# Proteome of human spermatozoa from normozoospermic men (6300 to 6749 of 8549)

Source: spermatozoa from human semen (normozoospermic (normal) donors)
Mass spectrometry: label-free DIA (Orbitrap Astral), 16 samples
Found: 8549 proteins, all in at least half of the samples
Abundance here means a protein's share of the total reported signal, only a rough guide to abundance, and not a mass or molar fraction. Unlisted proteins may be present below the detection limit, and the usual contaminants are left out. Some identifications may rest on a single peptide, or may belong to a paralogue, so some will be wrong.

| gene name | abundance (ppm) | found in |
| --- | --- | --- |
| CFB | 6.8 | 16/16 |
| MON1A | 6.8 | 16/16 |
| PUS1 | 6.8 | 16/16 |
| FHIT | 6.8 | 16/16 |
| ENPP5 | 6.8 | 16/16 |
| FRZB | 6.7 | 13/16 |
| TACSTD2 | 6.7 | 16/16 |
| XYLT2 | 6.7 | 16/16 |
| ULK4 | 6.7 | 16/16 |
| COQ9 | 6.7 | 16/16 |
| DVL2 | 6.7 | 16/16 |
| ZFC3H1 | 6.7 | 11/16 |
| FCGBP | 6.7 | 16/16 |
| WWOX | 6.7 | 16/16 |
| ARMC9 | 6.7 | 16/16 |
| HLA-DPB1 | 6.7 | 11/16 |
| POLR2L | 6.7 | 14/16 |
| PXN | 6.7 | 16/16 |
| HSPBAP1 | 6.7 | 15/16 |
| PROM1 | 6.7 | 16/16 |
| CEP97 | 6.7 | 15/16 |
| GRIP1 | 6.7 | 15/16 |
| SEPTIN3 | 6.7 | 15/16 |
| C16orf78 | 6.7 | 16/16 |
| IGFBP4 | 6.7 | 16/16 |
| PRPF31 | 6.7 | 16/16 |
| LUC7L | 6.7 | 16/16 |
| USP13 | 6.7 | 14/16 |
| WWP2 | 6.7 | 16/16 |
| NUBPL | 6.7 | 14/16 |
| STK10 | 6.7 | 16/16 |
| EIF4E2 | 6.7 | 16/16 |
| GSDMA | 6.7 | 12/16 |
| TSEN15 | 6.7 | 14/16 |
| C4A | 6.7 | 16/16 |
| SLC67A1 | 6.6 | 16/16 |
| P4HTM | 6.6 | 16/16 |
| HLA-E | 6.6 | 16/16 |
| KCTD7 | 6.6 | 16/16 |
| SCAP | 6.6 | 16/16 |
| GNB1L | 6.6 | 16/16 |
| CBX1 | 6.6 | 16/16 |
| TMSB4X | 6.6 | 15/16 |
| PHETA1 | 6.6 | 12/16 |
| SETDB1 | 6.6 | 16/16 |
| TTPAL | 6.6 | 16/16 |
| AMBP | 6.6 | 15/16 |
| NCOA5 | 6.6 | 15/16 |
| IKBIP | 6.6 | 15/16 |
| ARHGAP28 | 6.6 | 15/16 |
| PTPN3 | 6.6 | 16/16 |
| PSENEN | 6.6 | 13/16 |
| ERICH6B | 6.6 | 16/16 |
| MED29 | 6.6 | 14/16 |
| DEK | 6.6 | 15/16 |
| SRSF2 | 6.6 | 11/16 |
| RWDD2B | 6.6 | 16/16 |
| VANGL1 | 6.6 | 16/16 |
| P2RX3 | 6.6 | 16/16 |
| ODC1 | 6.6 | 14/16 |
| ABCB10 | 6.6 | 16/16 |
| C17orf107 | 6.5 | 15/16 |
| C9orf57 | 6.5 | 16/16 |
| PTP4A1 | 6.5 | 16/16 |
| WDR24 | 6.5 | 16/16 |
| ZC3H7A | 6.5 | 16/16 |
| CDK4 | 6.5 | 16/16 |
| SPG21 | 6.5 | 16/16 |
| TFIP11 | 6.5 | 16/16 |
| DDX53 | 6.5 | 15/16 |
| SLC9A6 | 6.5 | 16/16 |
| C2orf76 | 6.5 | 16/16 |
| BACE2 | 6.5 | 15/16 |
| SPAST | 6.5 | 15/16 |
| CEL | 6.5 | 15/16 |
| DDX46 | 6.5 | 16/16 |
| PATL1 | 6.5 | 16/16 |
| XYLT1 | 6.5 | 15/16 |
| THNSL2 | 6.5 | 13/16 |
| CTC1 | 6.5 | 16/16 |
| ENY2 | 6.5 | 14/16 |
| PEX6 | 6.5 | 16/16 |
| CBX3 | 6.5 | 16/16 |
| RAP1GAP2 | 6.5 | 15/16 |
| LASP1 | 6.4 | 16/16 |
| PIGB | 6.4 | 15/16 |
| SLC7A7 | 6.4 | 16/16 |
| WBP2 | 6.4 | 16/16 |
| FKBP6 | 6.4 | 15/16 |
| TRAF3IP2 | 6.4 | 16/16 |
| CDH5 | 6.4 | 16/16 |
| IFIT2 | 6.4 | 16/16 |
| DVL3 | 6.4 | 16/16 |
| STAU1 | 6.4 | 16/16 |
| TP53RK | 6.4 | 15/16 |
| ANAPC5 | 6.4 | 16/16 |
| RNF11 | 6.4 | 16/16 |
| EXOSC7 | 6.4 | 16/16 |
| COL21A1 | 6.4 | 15/16 |
| TARBP1 | 6.4 | 16/16 |
| DDX25 | 6.4 | 16/16 |
| REXO1 | 6.4 | 15/16 |
| AZI2 | 6.4 | 16/16 |
| CRIM1 | 6.4 | 16/16 |
| CXCL12 | 6.4 | 13/16 |
| TBC1D14 | 6.4 | 16/16 |
| SMDT1 | 6.4 | 15/16 |
| CNTLN | 6.4 | 15/16 |
| QTRT2 | 6.4 | 16/16 |
| SARNP | 6.4 | 15/16 |
| PPP2R5B | 6.4 | 15/16 |
| PPP1R9B | 6.4 | 16/16 |
| PLCB1 | 6.4 | 16/16 |
| BBS12 | 6.4 | 15/16 |
| ZNFX1 | 6.4 | 16/16 |
| NID2 | 6.4 | 16/16 |
| FAM234B | 6.4 | 16/16 |
| DR1 | 6.3 | 15/16 |
| CAND2 | 6.3 | 16/16 |
| ATG4C | 6.3 | 16/16 |
| NCCRP1 | 6.3 | 15/16 |
| PROM2 | 6.3 | 16/16 |
| NDNF | 6.3 | 16/16 |
| SLC44A1 | 6.3 | 16/16 |
| TEX2 | 6.3 | 16/16 |
| CLDND2 | 6.3 | 11/16 |
| SMIM24 | 6.3 | 16/16 |
| SMYD2 | 6.3 | 15/16 |
| WLS | 6.3 | 16/16 |
| CXADR | 6.3 | 16/16 |
| PNPLA2 | 6.3 | 15/16 |
| AP3M2 | 6.3 | 16/16 |
| ANAPC4 | 6.3 | 16/16 |
| TECPR2 | 6.3 | 16/16 |
| GLT1D1 | 6.3 | 16/16 |
| MX2 | 6.3 | 15/16 |
| RBM4B | 6.3 | 16/16 |
| NARF | 6.3 | 16/16 |
| MAF1 | 6.3 | 15/16 |
| YTHDC1 | 6.3 | 16/16 |
| ZER1 | 6.3 | 16/16 |
| MFSD11 | 6.3 | 14/16 |
| MAP4K5 | 6.3 | 16/16 |
| RNF214 | 6.3 | 16/16 |
| FBXO30 | 6.3 | 16/16 |
| APOBR | 6.3 | 16/16 |
| MOCS1 | 6.2 | 15/16 |
| ITPKB | 6.2 | 15/16 |
| HDAC2 | 6.2 | 16/16 |
| KNG1 | 6.2 | 16/16 |
| PBLD | 6.2 | 16/16 |
| IGHMBP2 | 6.2 | 16/16 |
| RMND1 | 6.2 | 16/16 |
| CPSF1 | 6.2 | 16/16 |
| PRM3 | 6.2 | 10/16 |
| EFNA1 | 6.2 | 16/16 |
| TXN2 | 6.2 | 15/16 |
| C1orf43 | 6.2 | 15/16 |
| PPFIBP1 | 6.2 | 16/16 |
| KLHL26 | 6.2 | 16/16 |
| FARP1 | 6.2 | 16/16 |
| KLK13 | 6.2 | 15/16 |
| MINK1 | 6.2 | 16/16 |
| SNRNP40 | 6.2 | 15/16 |
| TMEM95 | 6.2 | 16/16 |
| CERS1 | 6.2 | 16/16 |
| PLCB3 | 6.2 | 16/16 |
| RCBTB2 | 6.2 | 16/16 |
| UBE2A | 6.2 | 14/16 |
| RAB3A | 6.2 | 16/16 |
| ALPG | 6.2 | 16/16 |
| ALDH1L2 | 6.2 | 13/16 |
| CYB5D2 | 6.2 | 14/16 |
| SPATA6L | 6.2 | 15/16 |
| AGTPBP1 | 6.2 | 16/16 |
| AMACR | 6.2 | 16/16 |
| ASZ1 | 6.2 | 16/16 |
| SLC27A3 | 6.2 | 16/16 |
| KALRN | 6.2 | 15/16 |
| SSH2 | 6.2 | 16/16 |
| SMG9 | 6.2 | 16/16 |
| MS4A14 | 6.2 | 16/16 |
| CCDC92 | 6.2 | 13/16 |
| RFNG | 6.2 | 15/16 |
| SPG11 | 6.2 | 16/16 |
| CASD1 | 6.1 | 16/16 |
| TLCD3B | 6.1 | 15/16 |
| CTNNBL1 | 6.1 | 16/16 |
| GLYR1 | 6.1 | 16/16 |
| BTBD2 | 6.1 | 16/16 |
| BST1 | 6.1 | 16/16 |
| C13orf46 | 6.1 | 15/16 |
| AMD1 | 6.1 | 16/16 |
| ERCC2 | 6.1 | 16/16 |
| PYCR1 | 6.1 | 15/16 |
| SMG8 | 6.1 | 16/16 |
| HYKK | 6.1 | 16/16 |
| CLP1 | 6.1 | 13/16 |
| BIN3 | 6.1 | 16/16 |
| WDR43 | 6.1 | 16/16 |
| LAGE3 | 6.1 | 16/16 |
| MFSD3 | 6.1 | 15/16 |
| MLH1 | 6.1 | 15/16 |
| HABP2 | 6.1 | 15/16 |
| RIOK1 | 6.1 | 15/16 |
| SLC35A2 | 6.1 | 12/16 |
| MMP8 | 6.1 | 11/16 |
| SIKE1 | 6.1 | 16/16 |
| KNTC1 | 6.1 | 16/16 |
| MRPL22 | 6.1 | 16/16 |
| NELL1 | 6.1 | 16/16 |
| MAP7D2 | 6.1 | 14/16 |
| DENND6B | 6 | 16/16 |
| GDAP2 | 6 | 16/16 |
| ALPK1 | 6 | 14/16 |
| PJA2 | 6 | 16/16 |
| SCML1 | 6 | 16/16 |
| C20orf144 | 6 | 16/16 |
| CNBP | 6 | 16/16 |
| ST6GALNAC4 | 6 | 16/16 |
| PLXNB2 | 6 | 16/16 |
| YLPM1 | 6 | 14/16 |
| BPIFB1 | 6 | 16/16 |
| BLTP2 | 6 | 16/16 |
| STRN | 6 | 16/16 |
| GRB2 | 6 | 16/16 |
| ZMYND15 | 6 | 16/16 |
| CCDC80 | 6 | 16/16 |
| FUBP3 | 6 | 16/16 |
| RAB20 | 6 | 15/16 |
| LEFTY2 | 6 | 8/16 |
| NDEL1 | 6 | 14/16 |
| HLA-DMB | 6 | 12/16 |
| PRPF3 | 6 | 12/16 |
| SUB1 | 6 | 16/16 |
| MFSD1 | 6 | 16/16 |
| MACO1 | 6 | 16/16 |
| BSPRY | 6 | 14/16 |
| PDRG1 | 6 | 15/16 |
| ABHD17A | 6 | 16/16 |
| CHL1 | 6 | 11/16 |
| MRPL4 | 6 | 14/16 |
| ATPAF1 | 6 | 16/16 |
| AQR | 6 | 16/16 |
| HECW1 | 6 | 14/16 |
| ARL9 | 6 | 14/16 |
| CLIC6 | 6 | 16/16 |
| LGALS9 | 6 | 15/16 |
| MAGOH | 6 | 16/16 |
| TTLL3 | 6 | 16/16 |
| TSPAN15 | 6 | 16/16 |
| REEP4 | 5.9 | 16/16 |
| URI1 | 5.9 | 15/16 |
| NTAQ1 | 5.9 | 15/16 |
| RFC2 | 5.9 | 16/16 |
| DECR2 | 5.9 | 15/16 |
| SMIM22 | 5.9 | 16/16 |
| AP5M1 | 5.9 | 16/16 |
| GGA3 | 5.9 | 16/16 |
| VEGFB | 5.9 | 16/16 |
| RGP1 | 5.9 | 16/16 |
| RABEPK | 5.9 | 16/16 |
| FERMT1 | 5.9 | 16/16 |
| DEPDC7 | 5.9 | 11/16 |
| PLAT | 5.9 | 16/16 |
| SNX29 | 5.9 | 15/16 |
| STAT4 | 5.9 | 16/16 |
| ABCC4 | 5.9 | 16/16 |
| TBC1D10B | 5.9 | 16/16 |
| ACD | 5.9 | 15/16 |
| ANKRD60 | 5.9 | 16/16 |
| MOSPD2 | 5.9 | 16/16 |
| TRIM16 | 5.9 | 15/16 |
| VAV1 | 5.9 | 16/16 |
| CD68 | 5.9 | 13/16 |
| SLC35E1 | 5.9 | 16/16 |
| SPECC1L | 5.9 | 16/16 |
| MYPN | 5.9 | 14/16 |
| Mgu | 5.9 | 16/16 |
| SLC15A4 | 5.9 | 15/16 |
| LRRC20 | 5.9 | 15/16 |
| TMEM259 | 5.9 | 14/16 |
| CDC42BPA | 5.9 | 16/16 |
| OSBPL5 | 5.9 | 9/16 |
| ITIH4 | 5.9 | 16/16 |
| FADD | 5.9 | 15/16 |
| ISG20L2 | 5.9 | 16/16 |
| EPCAM | 5.9 | 16/16 |
| SNUPN | 5.9 | 16/16 |
| PAN2 | 5.8 | 16/16 |
| ATP11B | 5.8 | 16/16 |
| NT5C3A | 5.8 | 16/16 |
| OSBPL11 | 5.8 | 16/16 |
| DAGLB | 5.8 | 16/16 |
| KLHL41 | 5.8 | 11/16 |
| CES1 | 5.8 | 16/16 |
| STYX | 5.8 | 15/16 |
| HSD17B7 | 5.8 | 14/16 |
| METTL22 | 5.8 | 15/16 |
| WNT3 | 5.8 | 14/16 |
| CCDC25 | 5.8 | 16/16 |
| PHF1 | 5.8 | 16/16 |
| MEGF9 | 5.8 | 13/16 |
| ARFGAP2 | 5.8 | 15/16 |
| VWF | 5.8 | 15/16 |
| HRK | 5.8 | 11/16 |
| AURKC | 5.8 | 16/16 |
| LIN28A | 5.8 | 13/16 |
| ARL15 | 5.8 | 16/16 |
| TTC39B | 5.8 | 16/16 |
| PPP1R2B | 5.8 | 16/16 |
| ITIH2 | 5.8 | 16/16 |
| LSM4 | 5.8 | 16/16 |
| NAA38 | 5.8 | 16/16 |
| UVRAG | 5.8 | 16/16 |
| CDKN3 | 5.8 | 16/16 |
| ARG2 | 5.8 | 16/16 |
| HEMGN | 5.8 | 16/16 |
| GPC5 | 5.7 | 13/16 |
| CMC2 | 5.7 | 16/16 |
| PTPRF | 5.7 | 16/16 |
| NAP1L5 | 5.7 | 15/16 |
| AKAP9 | 5.7 | 16/16 |
| OSBPL6 | 5.7 | 15/16 |
| TBC1D2 | 5.7 | 16/16 |
| SNW1 | 5.7 | 8/16 |
| CCDC18 | 5.7 | 16/16 |
| ENTPD3 | 5.7 | 16/16 |
| ANKRD52 | 5.7 | 16/16 |
| TTC7B | 5.7 | 16/16 |
| TFF1 | 5.7 | 16/16 |
| BID | 5.7 | 16/16 |
| SH3BGRL | 5.7 | 16/16 |
| CEACAM1 | 5.7 | 16/16 |
| DALRD3 | 5.7 | 16/16 |
| PXYLP1 | 5.7 | 16/16 |
| SMYD4 | 5.7 | 16/16 |
| LSM5 | 5.7 | 15/16 |
| MCEE | 5.7 | 15/16 |
| TSTD2 | 5.7 | 10/16 |
| EOGT | 5.7 | 16/16 |
| PRSS23 | 5.7 | 15/16 |
| PLEKHM2 | 5.7 | 16/16 |
| KCNQ1 | 5.7 | 15/16 |
| LATS2 | 5.7 | 14/16 |
| PARD6A | 5.7 | 15/16 |
| MED20 | 5.7 | 16/16 |
| GLMP | 5.7 | 14/16 |
| TSR1 | 5.7 | 16/16 |
| SEMA7A | 5.7 | 16/16 |
| HERPUD1 | 5.7 | 15/16 |
| ADAM15 | 5.7 | 16/16 |
| SNX16 | 5.7 | 16/16 |
| PEX11A | 5.7 | 16/16 |
| PIGL | 5.7 | 16/16 |
| TLR1 | 5.7 | 11/16 |
| NEDD1 | 5.7 | 15/16 |
| TJP3 | 5.7 | 16/16 |
| CLK4 | 5.6 | 16/16 |
| GALNT1 | 5.6 | 16/16 |
| TMEM45A | 5.6 | 12/16 |
| CDK6 | 5.6 | 15/16 |
| FBXO9 | 5.6 | 14/16 |
| CEP295 | 5.6 | 15/16 |
| FKRP | 5.6 | 14/16 |
| ABCC1 | 5.6 | 16/16 |
| HOOK2 | 5.6 | 16/16 |
| ERBB2 | 5.6 | 14/16 |
| RETREG3 | 5.6 | 16/16 |
| SH3BP2 | 5.6 | 16/16 |
| PAPOLA | 5.6 | 16/16 |
| PYROXD1 | 5.6 | 16/16 |
| WEE1 | 5.6 | 13/16 |
| ZDHHC12 | 5.6 | 16/16 |
| FGFR1OP2 | 5.6 | 16/16 |
| A4GALT | 5.6 | 16/16 |
| CNTN1 | 5.6 | 16/16 |
| DYSF | 5.6 | 16/16 |
| TAOK2 | 5.6 | 16/16 |
| AGAP1 | 5.6 | 16/16 |
| SCML2 | 5.6 | 16/16 |
| MRPL38 | 5.6 | 15/16 |
| HBD | 5.6 | 11/16 |
| OTUD4 | 5.6 | 16/16 |
| ARHGAP5 | 5.6 | 16/16 |
| IRF5 | 5.6 | 16/16 |
| PTOV1 | 5.6 | 16/16 |
| WWC1 | 5.6 | 16/16 |
| TYW1 | 5.6 | 12/16 |
| DGKI | 5.6 | 15/16 |
| KIDINS220 | 5.6 | 12/16 |
| YTHDF3 | 5.6 | 16/16 |
| ILKAP | 5.6 | 14/16 |
| YME1L1 | 5.6 | 16/16 |
| ABHD1 | 5.5 | 13/16 |
| IL18 | 5.5 | 16/16 |
| XAB2 | 5.5 | 16/16 |
| FCHO2 | 5.5 | 16/16 |
| GEMIN6 | 5.5 | 14/16 |
| SLC18A2 | 5.5 | 12/16 |
| PRSS22 | 5.5 | 16/16 |
| C3orf38 | 5.5 | 16/16 |
| HSFX4 | 5.5 | 16/16 |
| RAB39B | 5.5 | 16/16 |
| UBP1 | 5.5 | 15/16 |
| AMOTL1 | 5.5 | 16/16 |
| PPIE | 5.5 | 16/16 |
| FNBP1 | 5.5 | 16/16 |
| GOLGA1 | 5.5 | 16/16 |
| FKBP10 | 5.5 | 15/16 |
| PDCD2L | 5.5 | 16/16 |
| FANCM | 5.5 | 16/16 |
| MAGEA10 | 5.5 | 15/16 |
| TMEM248 | 5.5 | 15/16 |
| ARHGAP4 | 5.5 | 14/16 |
| DENND6A | 5.5 | 14/16 |
| SOWAHC | 5.5 | 16/16 |
| THOC3 | 5.5 | 16/16 |
| MRC1 | 5.5 | 16/16 |
| TRIP11 | 5.5 | 16/16 |
| CDK20 | 5.5 | 16/16 |
| C9orf43 | 5.5 | 15/16 |
| GOLGA5 | 5.4 | 16/16 |
| ANP32E | 5.4 | 16/16 |
| SERPINB7 | 5.4 | 11/16 |
| MELTF | 5.4 | 16/16 |
| KIF27 | 5.4 | 16/16 |
| BMP8B/BMP8A | 5.4 | 16/16 |
| CNDP1 | 5.4 | 14/16 |
| FAM118A | 5.4 | 15/16 |
| SEMA3E | 5.4 | 15/16 |
| HCFC2 | 5.4 | 16/16 |
| FAM20C | 5.4 | 16/16 |
| NEK3 | 5.4 | 14/16 |
| EFCAB8 | 5.4 | 16/16 |
| VNN2 | 5.4 | 14/16 |
| AJM1 | 5.4 | 14/16 |
| SLC46A1 | 5.4 | 16/16 |
| CUL9 | 5.4 | 16/16 |
| STARD7 | 5.4 | 16/16 |
| CTBP2 | 5.4 | 16/16 |
| SRSF6 | 5.4 | 11/16 |
| MAN2B2 | 5.4 | 16/16 |
| ICA1L | 5.4 | 16/16 |
| HNRNPLL | 5.4 | 16/16 |
| HDAC10 | 5.4 | 13/16 |
| SNRNP70 | 5.4 | 16/16 |
| ESRP2 | 5.4 | 15/16 |
| TMC6 | 5.4 | 14/16 |
| SLC30A5 | 5.4 | 16/16 |